== GIT2, GIT ArfGAP 2, Chlorocebus sabaeus [A0A0D9S392] ==

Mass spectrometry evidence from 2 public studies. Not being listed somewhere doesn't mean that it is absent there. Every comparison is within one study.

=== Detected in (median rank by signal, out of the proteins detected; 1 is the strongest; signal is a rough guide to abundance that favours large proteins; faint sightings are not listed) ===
• Vero E6 cells (Chlorocebus sabaeus with Severe acute respiratory syndrome coronavirus 2)  rank 3400 of 6100 (1 study)
• Vero E6 cells  rank 3600 of 6100 (1 study)
• COS-7 cells  rank 4800 of 7900 (1 study)